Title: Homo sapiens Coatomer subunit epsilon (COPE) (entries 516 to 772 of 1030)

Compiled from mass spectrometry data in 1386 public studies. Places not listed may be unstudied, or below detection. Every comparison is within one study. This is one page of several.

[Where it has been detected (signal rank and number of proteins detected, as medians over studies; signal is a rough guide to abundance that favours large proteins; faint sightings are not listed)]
Kasumi-1 cells; rank 1300 of 4500 (3 studies, 1300 to 1900)
CD8+ CAR-T cells; rank 1600 of 6400 (1 study)
HaCaT cells; rank 1100 of 3200 (8 studies, middle half 880 to 1300)
thyroid gland; rank 1300 of 4100 (2 studies, 1100 to 1500)
iPSC-derived skeletal muscle cells; rank 680 of 1200 (1 study)
RKO cells; rank 1500 of 5600 (8 studies, middle half 900 to 2700)
valve interstitial cells; rank 1700 of 7600 (1 study)
HPNE cells; rank 1400 of 4900 (1 study)
NCI-H1568 cells; rank 1700 of 7200 (1 study)
gastric tumor tissue; rank 770 of 1500 (1 study)
LNCaP cells; rank 1400 of 5000 (8 studies, middle half 1200 to 1800)
Flp-In T-REx 293 cells; rank 1800 of 8300 (1 study)
NCI-H660 cells; rank 2000 of 9500 (1 study)
hepatocyte spheroids; rank 1100 of 3200 (3 studies, 750 to 1300)
ARPE-19 cells; rank 1600 of 6600 (2 studies, 920 to 2400)
HPAC cells; rank 990 of 2400 (3 studies, 870 to 1200)
PeTa cells; rank 1200 of 3700 (1 study)
prostate tumor xenograft; rank 780 of 1500 (1 study)
iPSC-derived midbrain progenitor cells; rank 1700 of 6700 (1 study)
iPSC-derived macrophages; rank 1400 of 4500 (4 studies, 770 to 2300)
CHME3 cells; rank 1200 of 3800 (1 study)
MOLT-4 cells; rank 1500 of 5600 (2 studies, 1000 to 2000)
HSC-6 cells; rank 1200 of 3200 (1 study)
SNU-C5 cells; rank 1800 of 8000 (1 study)
placental villi (Homo sapiens with Zika virus); rank 1200 of 3200 (1 study)
bone marrow leukemic blasts; rank 960 of 2200 (1 study)
tumor interstitial fluid; rank 980 of 2200 (1 study)
HCCLM3 cells; rank 1600 of 5800 (1 study)
HMy2.C1R cells; rank 1800 of 7700 (1 study)
medulloblastoma tumor; rank 1900 of 8300 (1 study)
NCM460 cells; rank 760 of 1300 (1 study)
stratum corneum; rank 1200 of 3500 (1 study)
skin-derived mast cells; rank 1300 of 4100 (1 study)
subcutaneous adipose tissue; rank 1300 of 3900 (3 studies, 490 to 1500)
Purkinje cells; rank 1200 of 3400 (1 study)
T-ALL cells; rank 1400 of 4800 (2 studies, 200 to 2700)
H1944 cells; rank 1100 of 2700 (1 study)
NCI-H292 cells; rank 940 of 2000 (1 study)
exocrine pancreas parenchyma; rank 1000 of 2500 (1 study)
C1R cells; rank 990 of 2200 (1 study)
Huh7 cells (Homo sapiens with Severe acute respiratory syndrome coronavirus 2); rank 1600 of 5900 (2 studies, 1100 to 2100)
lung; rank 1200 of 3400 (9 studies, middle half 1100 to 1300)
cytotrophoblast progenitor cells; rank 1100 of 2900 (1 study)
UPMD2 cells; rank 1200 of 3200 (1 study)
blood platelets; rank 1100 of 2600 (4 studies, 750 to 2000)
H292 cells; rank 870 of 1700 (1 study)
HepaRG cells; rank 1000 of 2200 (3 studies, 960 to 1200)
HFFF2 cells (Homo sapiens with Human betaherpesvirus 5); rank 1800 of 6800 (1 study)
myotubes; rank 1100 of 2500 (3 studies, 860 to 1300)
placental villi; rank 1200 of 3200 (1 study)
colon cancer cells; rank 1700 of 6100 (1 study)
esophagus; rank 1100 of 2800 (6 studies, 510 to 1600)
skull bone marrow; rank 1400 of 4300 (1 study)
muscle-tendon tissue; rank 1200 of 3000 (1 study)
MKL-1 cells (Homo sapiens with Merkel cell polyomavirus); rank 1400 of 3900 (1 study)
HCC38 cells; rank 670 of 960 (1 study)
iPSC-derived endothelial cells; rank 1800 of 6700 (1 study)
epidermal keratinocytes; rank 1100 of 2600 (2 studies, 260 to 1900)
A2780 cells; rank 1700 of 6100 (4 studies, 530 to 2300)
giant cell tumor of bone cells; rank 1800 of 7000 (1 study)
293T cells; rank 1600 of 5400 (2 studies, 940 to 2200)
cerebral organoids; rank 1600 of 5400 (9 studies, middle half 1200 to 2100)
Hs 578T cells; rank 1600 of 5600 (2 studies, 1100 to 2200)
CD4+ T cells; rank 1600 of 5200 (4 studies, 1200 to 1900)
Ishikawa cells; rank 1600 of 5400 (2 studies, 1500 to 1700)
aortic valve; rank 1400 of 3800 (1 study)
OV81.2 cells; rank 1900 of 7200 (1 study)
H460 cells; rank 1500 of 4800 (2 studies, 1400 to 1600)
kidney; rank 1200 of 3000 (5 studies, 1100 to 1600)
MDA-MB-436 cells; rank 890 of 1600 (1 study)
H1975 cells; rank 1200 of 3000 (1 study)
dermis; rank 1100 of 2500 (2 studies, 740 to 1500)
OMM2.5 cells; rank 1300 of 3400 (1 study)
glioblastoma stem cells; rank 1200 of 2900 (2 studies, 800 to 1600)
PL45 cells; rank 1100 of 2500 (1 study)
neuroepithelial stem cells; rank 1300 of 3200 (1 study)
3D intestinal model (Homo sapiens with Entamoeba histolytica); rank 780 of 1200 (1 study)
RT-112 cells; rank 1100 of 2600 (1 study)
CD3+ T cells; rank 1200 of 3100 (1 study)
A549 cells (Homo sapiens with Severe acute respiratory syndrome coronavirus 2); rank 1400 of 4100 (4 studies, 800 to 1500)
epithelial cells; rank 1200 of 2900 (1 study)
primary hepatocytes; rank 1600 of 4900 (3 studies, 1100 to 1700)
lymph node; rank 1000 of 2000 (1 study)
HFF cells infected with parasites (Toxoplasma gondii with Homo sapiens); rank 1400 of 4000 (1 study)
BE(2)-C cells; rank 1700 of 5400 (2 studies, 960 to 2400)
OVSAHO cells; rank 1600 of 5000 (1 study)
KBM-7 cells; rank 2000 of 7500 (1 study)
HK-2 cells; rank 1600 of 4600 (2 studies, 930 to 2200)
skin; rank 1300 of 3400 (10 studies, middle half 1200 to 1800)
MUTZ-3 cells; rank 1500 of 4200 (1 study)
HGEK-16 gingival keratinocytes; rank 1300 of 3100 (1 study)
MCF7-TR cells; rank 820 of 1300 (1 study)
sperm; rank 1600 of 5000 (5 studies, 1300 to 2500)
Burkitt lymphoma tumor; rank 1600 of 4900 (1 study)
stem cell-derived cerebral organoids; rank 1700 of 5600 (1 study)
bone marrow reticulocytes; rank 970 of 1700 (1 study)
pancreatic cancer cells; rank 1800 of 6300 (3 studies, 740 to 1800)
LX-2 cells; rank 2000 of 7300 (2 studies, 1500 to 2500)
fibroblastic foci; rank 840 of 1300 (1 study)
KURAMOCHI cells; rank 1700 of 5100 (1 study)
NCI-H23 cells; rank 1700 of 5400 (2 studies, 1500 to 2000)
chronic lymphocytic leukemia cells; rank 1500 of 3800 (3 studies, 1400 to 1500)
VM-Cub-1 cells; rank 1200 of 2400 (1 study)
kidney tubulointerstitium; rank 1900 of 6800 (1 study)
melanoma tumor; rank 1200 of 2700 (1 study)
epidermis; rank 1100 of 2100 (2 studies, 920 to 1200)
iPSC-derived astrocytes (Homo sapiens with JC polyomavirus); rank 2100 of 7600 (1 study)
kidney cortex; rank 1600 of 4600 (2 studies, 1600 to 1700)
PC-3 and PC-3M cells; rank 1200 of 2600 (1 study)
duodenum; rank 920 of 1500 (1 study)
differentiated SH-SY5Y cells; rank 870 of 1300 (1 study)
NB1 cells; rank 2200 of 8300 (2 studies, 810 to 3500)
CD8+ T cells; rank 1300 of 2800 (2 studies, 1200 to 1400)
SW480 and SW620 cells; rank 1500 of 3700 (1 study)
air-liquid interface bronchial epithelial cultures (Homo sapiens with Rhinovirus C); rank 1100 of 1900 (1 study)
spleen; rank 1400 of 3200 (1 study)
oocytes; rank 1100 of 1900 (1 study)
mitral valve; rank 1300 of 3000 (1 study)
cardiac organoids; rank 1800 of 5200 (2 studies, 1600 to 1900)
HFFF-TERT fibroblasts (Homo sapiens with Human betaherpesvirus 5); rank 2000 of 7000 (2 studies, 2000 to 2100)
SF188 cells; rank 1300 of 2800 (1 study)
regulatory T cells; rank 1400 of 3100 (1 study)
MDA-MB-231-LM2 cells; rank 1800 of 5600 (1 study)
astrocytes; rank 1500 of 4000 (3 studies, 1300 to 1900)
92-1 cells; rank 1300 of 2900 (1 study)
high-grade glioma; rank 1500 of 3500 (2 studies, 1200 to 1700)
hematopoietic stem cells; rank 1500 of 3500 (1 study)
VL-17A cells; rank 1900 of 6100 (1 study)
oral squamous cell carcinoma tissue; rank 1000 of 1700 (1 study)
thyroid; rank 1100 of 1900 (1 study)
SNU-423 cells; rank 2000 of 6600 (1 study)
visceral adipose tissue; rank 1200 of 2400 (2 studies)
choroid plexus organoids; rank 2000 of 6300 (1 study)
conventional CD4+ T cells; rank 1400 of 3000 (1 study)
NCI-H1975 cells; rank 1900 of 5500 (2 studies, 1100 to 2700)
craniopharyngioma; rank 1500 of 3600 (1 study)
osteosarcoma cells; rank 2100 of 7100 (1 study)
UMRC-2 cells; rank 1200 of 2400 (1 study)
tear fluid; rank 1400 of 3100 (4 studies, 1200 to 1600)
telencephalic organoids; rank 1900 of 5900 (1 study)
cervical squamous cell carcinoma cells; rank 2000 of 6300 (1 study)
cortical neurons; rank 1200 of 2200 (1 study)
SNU-387 cells; rank 2000 of 6300 (2 studies, 880 to 3100)
iPSC-derived astrocytes; rank 2100 of 6800 (4 studies, 870 to 3500)
nasal epithelium ALI culture; rank 1700 of 4300 (1 study)
melanoma; rank 2200 of 7300 (3 studies, 840 to 2300)
gastric tumor tissue immune cells; rank 1000 of 1600 (1 study)
trigeminal ganglion; rank 1200 of 2300 (1 study)
HFE cells; rank 1000 of 1700 (1 study)
chorionic villi; rank 1000 of 1500 (1 study)
nasal epithelium ALI culture (Homo sapiens with Severe acute respiratory syndrome coronavirus 2); rank 1700 of 4300 (1 study)
CaOV3 cells; rank 1800 of 5000 (1 study)
midbrain organoids; rank 1700 of 4400 (2 studies, 1400 to 2000)
breast; rank 1700 of 4200 (4 studies, 850 to 2700)
ES-2 cells; rank 1800 of 4800 (1 study)
MEG-01 cells; rank 2200 of 7300 (2 studies, 2100 to 2300)
diffuse intrinsic pontine glioma cells; rank 1500 of 3300 (1 study)
OV231 cells; rank 2200 of 7200 (1 study)
monocytes; rank 1400 of 3000 (3 studies, 1300 to 1900)
left ventricle myocardium; rank 1400 of 2700 (2 studies, 1000 to 1700)
293T cells (Homo sapiens with Severe acute respiratory syndrome coronavirus 2); rank 2300 of 7600 (1 study)
differentiated neurons; rank 1500 of 3200 (1 study)
MEL202 R625G-DEG cells; rank 2300 of 7900 (1 study)
skin mast cells; rank 1400 of 2900 (1 study)
perirhinal cortex; rank 1800 of 4900 (1 study)
esophageal epithelium; rank 1300 of 2500 (1 study)
pluripotent stem cells; rank 2000 of 5600 (1 study)
adipose tissue mast cells; rank 1400 of 3000 (1 study)
pelvis; rank 2000 of 5400 (1 study)
ovarian carcinoma; rank 1800 of 4400 (1 study)
adrenal medulla; rank 1300 of 2400 (1 study)
low-grade serous ovarian carcinoma cell lines; rank 2000 of 5500 (1 study)
glioblastoma tumor; rank 1500 of 3100 (1 study)
HL-60 cells; rank 1700 of 3800 (5 studies, 600 to 1900)
T2 cells; rank 1900 of 4700 (1 study)
neutrophils; rank 1500 of 3100 (4 studies, 840 to 1700)
retina; rank 1700 of 4100 (2 studies, 1300 to 2200)
1BR3-hTERT cells; rank 2400 of 7400 (1 study)
pancreatic stroma; rank 1200 of 2000 (1 study)
SCaBER cells; rank 2100 of 5400 (1 study)
olfactory mucosa; rank 1600 of 3300 (1 study)
lung alveoli; rank 1200 of 1700 (1 study)
femoral artery; rank 1700 of 3600 (1 study)
PANC-1 and stellate cell co-culture; rank 1300 of 2000 (1 study)
testis; rank 2200 of 5700 (1 study)
cerebellum; rank 1700 of 3500 (2 studies, 1100 to 2200)
anterior lens capsule; rank 2100 of 5500 (1 study)
brain organoids (Homo sapiens with Oropouche virus); rank 2100 of 5200 (1 study)
blood neutrophils; rank 1800 of 4000 (7 studies, 1300 to 2300)
LGG275 astrocytoma cells; rank 2100 of 5300 (1 study)
IGROV1 cells; rank 2100 of 5200 (1 study)
proximal tubular epithelial cells; rank 2300 of 6400 (1 study)
amnion; rank 1300 of 2100 (1 study)
SCC13 cells; rank 1900 of 4400 (1 study)
NCH82 cells; rank 1500 of 2600 (1 study)
LNCaP-abl cells; rank 1300 of 1900 (1 study)
anus; rank 1500 of 2600 (1 study)
RD cells (Homo sapiens with Enterovirus A71); rank 1500 of 2600 (1 study)
NCI-H929 cells; rank 2700 of 8500 (1 study)
cerebral cortex; rank 2200 of 5500 (5 studies, 1800 to 4700)
NIH:OVCAR-3 cells; rank 2100 of 4900 (1 study)
oral squamous cell carcinoma; rank 2000 of 4600 (1 study)
ovarian clear cell carcinoma cells; rank 2300 of 6100 (1 study)
N/TERT-1 keratinocytes; rank 2500 of 6900 (1 study)
astrocytes (Homo sapiens with Severe acute respiratory syndrome coronavirus 2); rank 2300 of 5600 (1 study)
entorhinal cortex; rank 2100 of 4800 (1 study)
sputum; rank 1400 of 2200 (2 studies, 1200 to 1700)
neural stem cell spheroids; rank 1600 of 2600 (1 study)
H1792 cells; rank 1700 of 2900 (1 study)
urothelial tumoroids; rank 1900 of 3800 (1 study)
interventricular septum; rank 2300 of 5400 (1 study)
nasal mucosa; rank 1900 of 4000 (1 study)
synovial membrane; rank 2600 of 7000 (1 study)
imBMEP-A cells; rank 1800 of 3500 (1 study)
fibroblasts (Homo sapiens with Human betaherpesvirus 5); rank 2600 of 6900 (1 study)
right atrial appendage; rank 2000 of 3900 (1 study)
skeletal muscle fibers; rank 1500 of 2200 (1 study)
iPSC-derived neural cells; rank 2900 of 8300 (1 study)
infrarenal aorta; rank 1500 of 2300 (1 study)
iPSC-derived dopaminergic neurons; rank 3000 of 8800 (1 study)
honeycomb cyst airway; rank 1900 of 3500 (1 study)
astrocytes (Homo sapiens with Human immunodeficiency virus 1 with Severe acute respiratory syndrome coronavirus 2); rank 2400 of 5600 (1 study)
GSC456 glioblastoma stem cells; rank 2700 of 7000 (1 study)
PEO1 cells; rank 2500 of 6300 (1 study)
frontal cortex; rank 2000 of 3700 (3 studies, 1300 to 2300)
MKN45 cells; rank 1600 of 2400 (1 study)
iPSC-derived retinal pigment epithelium; rank 2800 of 7600 (1 study)
liver spheroids; rank 2500 of 5900 (1 study)
HBLAK cells; rank 1600 of 2400 (1 study)
LM2 cells; rank 2800 of 7400 (1 study)
white matter; rank 2400 of 5200 (2 studies, 2300 to 2400)
frontal lobe; rank 1800 of 3000 (1 study)
cortical plate; rank 1700 of 2600 (1 study)
CA1 region of hippocampus; rank 2400 of 5300 (1 study)
NUGC-4 cells; rank 1600 of 2300 (1 study)
vertebra; rank 2500 of 5700 (1 study)
myocardium; rank 1800 of 2800 (1 study)
heart left ventricle; rank 2500 of 5500 (3 studies, 1600 to 2700)
left ventricle; rank 2400 of 5000 (5 studies, 1500 to 2800)
olfactory bulb; rank 1800 of 2700 (1 study)
right atrium; rank 2500 of 5200 (2 studies, 2400 to 2600)
brain; rank 2600 of 5700 (2 studies, 1900 to 3300)
iPSC-derived neuronal cells; rank 3000 of 7600 (1 study)
monocytes (Homo sapiens with Zika virus); rank 1800 of 2800 (1 study)
tumor; rank 2700 of 6200 (1 study)
Mast97 cells; rank 3200 of 8700 (1 study)
differentiated neural progenitor cells; rank 2700 of 5900 (1 study)
OCI-Ly1 cells; rank 3100 of 7900 (1 study)
SEM cells; rank 3100 of 8100 (1 study)
embryoid bodies; rank 3000 of 7200 (1 study)
intrahepatic cholangiocarcinoma cell lines; rank 1800 of 2700 (1 study)
skull; rank 2500 of 5100 (1 study)
sonicate fluid; rank 1900 of 2700 (1 study)
meninges; rank 2000 of 3100 (1 study)
IMR-32 cells; rank 2000 of 3200 (1 study)
parietal cortex; rank 2200 of 3700 (1 study)
left atrium; rank 2700 of 5300 (1 study)